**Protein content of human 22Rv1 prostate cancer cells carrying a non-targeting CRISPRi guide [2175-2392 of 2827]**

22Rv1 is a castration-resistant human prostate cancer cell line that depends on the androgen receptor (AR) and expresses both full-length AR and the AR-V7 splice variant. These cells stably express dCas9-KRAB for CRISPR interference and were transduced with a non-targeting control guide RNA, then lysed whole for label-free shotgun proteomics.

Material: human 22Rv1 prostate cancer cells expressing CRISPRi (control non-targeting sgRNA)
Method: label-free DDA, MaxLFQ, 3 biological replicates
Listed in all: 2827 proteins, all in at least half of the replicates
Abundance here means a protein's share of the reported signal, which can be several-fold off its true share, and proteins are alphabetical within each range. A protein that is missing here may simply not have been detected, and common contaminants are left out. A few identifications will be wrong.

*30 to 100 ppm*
AHCTF1, Protein ELYS [Q8WYP5]
AK3, GTP:AMP phosphotransferase AK3, mitochondrial [Q9UIJ7]
ARPC5L, Actin-related protein 2/3 complex subunit 5-like protein [Q9BPX5]
ATXN2L, Ataxin-2-like protein [Q8WWM7]
CBR4, 3-oxoacyl-[acyl-carrier-protein] reductase [Q8N4T8]
CNOT6L, CCR4-NOT transcription complex subunit 6-like [Q96LI5]
COG3, Conserved oligomeric Golgi complex subunit 3 [Q96JB2]
COQ8A, Atypical kinase COQ8A, mitochondrial [Q8NI60]
DHPS, Deoxyhypusine synthase [P49366]
FAM20B, Glycosaminoglycan xylosylkinase [O75063]
FSCN1, Fascin [Q16658]
FXN, Frataxin, mitochondrial [Q16595]
GALK2, N-acetylgalactosamine kinase [Q01415]
GMPPB, Mannose-1-phosphate guanylyltransferase catalytic subunit beta [Q9Y5P6]
INTS14, Integrator complex subunit 14 [Q96SY0]
KYAT1, Kynurenine--oxoglutarate transaminase 1 [Q16773]
LRWD1, Leucine-rich repeat and WD repeat-containing protein 1 [Q9UFC0]
MZT2B, Mitotic-spindle organizing protein 2B [Q6NZ67]
NCSTN, Nicastrin [Q92542]
NDUFB8, NADH dehydrogenase [ubiquinone] 1 beta subcomplex subunit 8, mitochondrial [O95169]
PLXNB2, Plexin-B2 [O15031]
PPP1R12A, Protein phosphatase 1 regulatory subunit 12A [O14974]
PPP2CB, Serine/threonine-protein phosphatase 2A catalytic subunit beta isoform [P62714]
PPP2R5D, Serine/threonine-protein phosphatase 2A 56 kDa regulatory subunit delta isoform [Q14738]
PPP6R3, Serine/threonine-protein phosphatase 6 regulatory subunit 3 [Q5H9R7]
PRIM2, DNA primase large subunit [P49643]
PWP2, Periodic tryptophan protein 2 homolog [Q15269]
SCAMP1, Secretory carrier-associated membrane protein 1 [O15126]
SLK, STE20-like serine/threonine-protein kinase [Q9H2G2]
SNX9, Sorting nexin-9 [Q9Y5X1]
SRPK1, SRSF protein kinase 1 [Q96SB4]
TBL3, Transducin beta-like protein 3 [Q12788]
TJP3, Tight junction protein ZO-3 [O95049]
TRIM36, E3 ubiquitin-protein ligase TRIM36 [Q9NQ86]
TRNT1, CCA tRNA nucleotidyltransferase 1, mitochondrial [Q96Q11]
TTN, Titin [Q8WZ42]
UBR5, E3 ubiquitin-protein ligase UBR5 [O95071]
UBR7, Putative E3 ubiquitin-protein ligase UBR7 [Q8N806]

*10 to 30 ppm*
A0A1B0GUL7, Protein kinase domain-containing protein
ACAD10, Acyl-CoA dehydrogenase family member 10 [Q6JQN1]
ACAD8, Isobutyryl-CoA dehydrogenase, mitochondrial [Q9UKU7]
ACSL1, Long-chain-fatty-acid--CoA ligase 1 [P33121]
ACSS2, Acetyl-coenzyme A synthetase, cytoplasmic [Q9NR19]
ADSS1, Adenylosuccinate synthetase isozyme 1 [Q8N142]
ADSS2, Adenylosuccinate synthetase isozyme 2 [P30520]
AGFG1, Arf-GAP domain and FG repeat-containing protein 1 [P52594]
AKAP9, A-kinase anchor protein 9 [Q99996]
AKT1S1, Proline-rich AKT1 substrate 1 [Q96B36]
AP2A2, AP-2 complex subunit alpha-2 [O94973]
AP3S1, AP-3 complex subunit sigma-1 [Q92572]
ARHGAP35, Rho GTPase-activating protein 35 [Q9NRY4]
ARID2, AT-rich interactive domain-containing protein 2 [Q68CP9]
ARL1, ADP-ribosylation factor-like protein 1 [P40616]
ARSA, Arylsulfatase A [P15289]
ATP5MK, ATP synthase F(0) complex subunit k, mitochondrial [Q96IX5]
AURKB, Aurora kinase B [Q96GD4]
BCKDHB, 2-oxoisovalerate dehydrogenase subunit beta, mitochondrial [P21953]
BUB1B, Mitotic checkpoint serine/threonine-protein kinase BUB1 beta [O60566]
C9orf78, Splicing factor C9orf78 [Q9NZ63]
CALD1, Caldesmon [Q05682]
CCDC12, Coiled-coil domain-containing protein 12 [Q8WUD4]
CCNT1, Cyclin-T1 [O60563]
CD2BP2, CD2 antigen cytoplasmic tail-binding protein 2 [O95400]
CDC34, Ubiquitin-conjugating enzyme E2 R1 [P49427]
CDK12, Cyclin-dependent kinase 12 [Q9NYV4]
CELF1, CUGBP Elav-like family member 1 [Q92879]
CHDH, Choline dehydrogenase, mitochondrial [Q8NE62]
CHLSN, Protein cholesin [Q9BRJ6]
CHMP5, Charged multivesicular body protein 5 [Q9NZZ3]
CLIC4, Chloride intracellular channel protein 4 [Q9Y696]
CORO7, Coronin-7 [P57737]
CPD, Carboxypeptidase D [O75976]
CRABP2, Cellular retinoic acid-binding protein 2 [P29373]
CSNK2A2, Casein kinase II subunit alpha' [P19784]
CTPS2, CTP synthase 2 [Q9NRF8]
DCTN1, Dynactin subunit 1 [Q14203]
DDX19A, ATP-dependent RNA helicase DDX19A [Q9NUU7]
DDX41, Probable ATP-dependent RNA helicase DDX41 [Q9UJV9]
DDX52, Probable ATP-dependent RNA helicase DDX52 [Q9Y2R4]
DFFB, DNA fragmentation factor subunit beta [O76075]
DHRS7B, Dehydrogenase/reductase SDR family member 7B [Q6IAN0]
DUSP23, Dual specificity protein phosphatase 23 [Q9BVJ7]
EIF2B3, Translation initiation factor eIF2B subunit gamma [Q9NR50]
EIF4A2, Eukaryotic initiation factor 4A-II [Q14240]
ELP1, Elongator complex protein 1 [O95163]
ELP3, Elongator complex protein 3 [Q9H9T3]
EMC1, ER membrane protein complex subunit 1 [Q8N766]
EML2, Echinoderm microtubule-associated protein-like 2 [O95834]
EML4, Echinoderm microtubule-associated protein-like 4 [Q9HC35]
EPS15L1, Epidermal growth factor receptor substrate 15-like 1 [Q9UBC2]
EVC, EvC complex member EVC [P57679]
EXOC1, Exocyst complex component 1 [Q9NV70]
EXOSC2, Exosome complex component RRP4 [Q13868]
FKBP15, FK506-binding protein 15 [Q5T1M5]
FTSJ3, pre-rRNA 2'-O-ribose RNA methyltransferase FTSJ3 [Q8IY81]
GABPA, GA-binding protein alpha chain [Q06546]
GEMIN6, Gem-associated protein 6 [Q8WXD5]
GGA1, ADP-ribosylation factor-binding protein GGA1 [Q9UJY5]
GMPPA, Mannose-1-phosphate guanylyltransferase regulatory subunit alpha [Q96IJ6]
GORASP2, Golgi reassembly-stacking protein 2 [Q9H8Y8]
GRIPAP1, GRIP1-associated protein 1 [Q4V328]
GRWD1, Glutamate-rich WD repeat-containing protein 1 [Q9BQ67]
H3-3A, Histone H3.3 [P84243]
HBS1L, HBS1-like protein [Q9Y450]
HDHD3, Haloacid dehalogenase-like hydrolase domain-containing protein 3 [Q9BSH5]
HECTD1, E3 ubiquitin-protein ligase HECTD1 [Q9ULT8]
HERC4, Probable E3 ubiquitin-protein ligase HERC4 [Q5GLZ8]
HIBCH, 3-hydroxyisobutyryl-CoA hydrolase, mitochondrial [Q6NVY1]
HTRA2, Serine protease HTRA2, mitochondrial [O43464]
IDH3B, Isocitrate dehydrogenase [NAD] subunit beta, mitochondrial [O43837]
ILK, Scaffold protein ILK [Q13418]
IRGQ, Immunity-related GTPase family Q protein [Q8WZA9]
KIFBP, KIF-binding protein [Q96EK5]
LARP1B, La-related protein 1B [Q659C4]
LGALS4, Galectin-4 [P56470]
LSM14B, Protein LSM14 homolog B [Q9BX40]
MAPK9, Mitogen-activated protein kinase 9 [P45984]
ME1, NADP-dependent malic enzyme [P48163]
MFN2, Mitofusin-2 [O95140]
MMS19, MMS19 nucleotide excision repair protein homolog [Q96T76]
MRPL4, Large ribosomal subunit protein uL4m [Q9BYD3]
MRPL49, Large ribosomal subunit protein mL49 [Q13405]
MRPL51, Large ribosomal subunit protein mL51 [Q4U2R6]
MRPS17, Small ribosomal subunit protein uS17m [Q9Y2R5]
MRPS27, Small ribosomal subunit protein mS27 [Q92552]
MRPS5, Small ribosomal subunit protein uS5m [P82675]
MTHFD2, Bifunctional methylenetetrahydrofolate dehydrogenase/cyclohydrolase, mitochondrial [P13995]
NCAPG, Condensin complex subunit 3 [Q9BPX3]
NDRG3, Protein NDRG3 [Q9UGV2]
NHP2, H/ACA ribonucleoprotein complex subunit 2 [Q9NX24]
NIF3L1, NIF3-like protein 1 [Q9GZT8]
NIFK, MKI67 FHA domain-interacting nucleolar phosphoprotein [Q9BYG3]
NMNAT1, Nicotinamide/nicotinic acid mononucleotide adenylyltransferase 1 [Q9HAN9]
NNT, NAD(P) transhydrogenase, mitochondrial [Q13423]
NOL8, Nucleolar protein 8 [Q76FK4]
NOP14, Nucleolar protein 14 [P78316]
NOSIP, Nitric oxide synthase-interacting protein [Q9Y314]
NSUN5, 28S rRNA (cytosine-C(5))-methyltransferase [Q96P11]
NT5C2, Cytosolic purine 5'-nucleotidase [P49902]
NUP37, Nucleoporin Nup37 [Q8NFH4]
NUP98, Nuclear pore complex protein Nup98-Nup96 [P52948]
NVL, Nuclear valosin-containing protein-like [O15381]
OCRL, Inositol polyphosphate 5-phosphatase OCRL [Q01968]
ORC3, Origin recognition complex subunit 3 [Q9UBD5]
OSTF1, Osteoclast-stimulating factor 1 [Q92882]
OTUD6B, Deubiquitinase OTUD6B [Q8N6M0]
PAWR, PRKC apoptosis WT1 regulator protein [Q96IZ0]
PAXBP1, PAX3- and PAX7-binding protein 1 [Q9Y5B6]
PHC3, Polyhomeotic-like protein 3 [Q8NDX5]
PICALM, Phosphatidylinositol-binding clathrin assembly protein [Q13492]
PLCB3, 1-phosphatidylinositol 4,5-bisphosphate phosphodiesterase beta-3 [Q01970]
POLR2C, DNA-directed RNA polymerase II subunit RPB3 [P19387]
POLR2G, DNA-directed RNA polymerase II subunit RPB7 [P62487]
POLR2I, DNA-directed RNA polymerase II subunit RPB9 [P36954]
POLR2J, DNA-directed RNA polymerase II subunit RPB11-a [P52435]
POLRMT, DNA-directed RNA polymerase, mitochondrial [O00411]
POM121C, Nuclear envelope pore membrane protein POM 121C [A8CG34]
PPIC, Peptidyl-prolyl cis-trans isomerase C [P45877]
PTBP2, Polypyrimidine tract-binding protein 2 [Q9UKA9]
PTPN23, Tyrosine-protein phosphatase non-receptor type 23 [Q9H3S7]
RAB8A, Ras-related protein Rab-8A [P61006]
RABL6, Rab-like protein 6 [Q3YEC7]
RAD21, Double-strand-break repair protein rad21 homolog [O60216]
RBM19, Probable RNA-binding protein 19 [Q9Y4C8]
RBM26, RNA-binding protein 26 [Q5T8P6]
RBM4B, RNA-binding protein 4B [Q9BQ04]
REXO4, RNA exonuclease 4 [Q9GZR2]
RPL26L1, Ribosomal protein uL24-like [Q9UNX3]
RPRD2, Regulation of nuclear pre-mRNA domain-containing protein 2 [Q5VT52]
RRP1, Ribosomal RNA processing protein 1 homolog A [P56182]
RSU1, Ras suppressor protein 1 [Q15404]
RUFY1, RUN and FYVE domain-containing protein 1 [Q96T51]
RUSF1, RUS family member 1 [Q96GQ5]
SAR1B, Small COPII coat GTPase SAR1B [Q9Y6B6]
SCRN1, Secernin-1 [Q12765]
SCYL1, N-terminal kinase-like protein [Q96KG9]
SDF4, 45 kDa calcium-binding protein [Q9BRK5]
SEH1L, Nucleoporin SEH1 [Q96EE3]
SF3A2, Splicing factor 3A subunit 2 [Q15428]
SH3GL1, Endophilin-A2 [Q99961]
SLC35B2, Adenosine 3'-phospho 5'-phosphosulfate transporter 1 [Q8TB61]
SLC4A1AP, Kanadaptin [Q9BWU0]
SMN1, Survival motor neuron protein [Q16637]
SNX12, Sorting nexin-12 [Q9UMY4]
SNX4, Sorting nexin-4 [O95219]
SNX5, Sorting nexin-5 [Q9Y5X3]
SQSTM1, Sequestosome-1 [Q13501]
STARD10, START domain-containing protein 10 [Q9Y365]
TAF6, Transcription initiation factor TFIID subunit 6 [P49848]
TARS1, Threonine--tRNA ligase 1, cytoplasmic [P26639]
TERF2IP, Telomeric repeat-binding factor 2-interacting protein 1 [Q9NYB0]
TES, Testin [Q9UGI8]
TIGAR, Fructose-2,6-bisphosphatase TIGAR [Q9NQ88]
TNKS1BP1, 182 kDa tankyrase-1-binding protein [Q9C0C2]
TNPO2, Transportin-2 [O14787]
TRAFD1, TRAF-type zinc finger domain-containing protein 1 [O14545]
TSG101, Tumor susceptibility gene 101 protein [Q99816]
TSPO, Translocator protein [P30536]
TTI1, TELO2-interacting protein 1 homolog [O43156]
TUBGCP2, Gamma-tubulin complex component 2 [Q9BSJ2]
TXNDC9, Thioredoxin domain-containing protein 9 [O14530]
UAP1L1, UDP-N-acetylhexosamine pyrophosphorylase-like protein 1 [Q3KQV9]
UBE2H, Ubiquitin-conjugating enzyme E2 H [P62256]
UBE2Q1, Ubiquitin-conjugating enzyme E2 Q1 [Q7Z7E8]
UBQLN4, Ubiquilin-4 [Q9NRR5]
UFC1, Ubiquitin-fold modifier-conjugating enzyme 1 [Q9Y3C8]
UHRF1, E3 ubiquitin-protein ligase UHRF1 [Q96T88]
UNC13B, Protein unc-13 homolog B [O14795]
UPF2, Regulator of nonsense transcripts 2 [Q9HAU5]
VRK1, Serine/threonine-protein kinase VRK1 [Q99986]
WAPL, Wings apart-like protein homolog [Q7Z5K2]
WASHC5, WASH complex subunit 5 [Q12768]
WDR12, Ribosome biogenesis protein WDR12 [Q9GZL7]
WDR46, WD repeat-containing protein 46 [O15213]
YME1L1, ATP-dependent zinc metalloprotease YME1L1 [Q96TA2]
YRDC, Threonylcarbamoyl-AMP synthase [Q86U90]
ZMYND8, MYND-type zinc finger-containing chromatin reader ZMYND8 [Q9ULU4]
ZWILCH, Protein zwilch homolog [Q9H900]